# Clostridioides difficile trxB3 – Thioredoxin reductase

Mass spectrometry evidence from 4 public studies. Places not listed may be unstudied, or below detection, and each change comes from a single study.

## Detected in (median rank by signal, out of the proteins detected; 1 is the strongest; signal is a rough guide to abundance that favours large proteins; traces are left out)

cultured cells [rank 210 of 1600 (3 studies, 150 to 410)]
cultured cells (Clostridioides difficile with Agathobacter rectalis) [rank 420 of 1700 (1 study)]

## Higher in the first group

spores of Clostridioides difficile 630 vs vegetative cells of Clostridioides difficile 630 grown in culture | spores vs vegetative cells | 20× (n=3)

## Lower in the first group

Clostridioides difficile 630 grown anaerobically in mGAM medium | co-culture with Agathobacter rectalis vs mono-culture | 2.3× (n=4)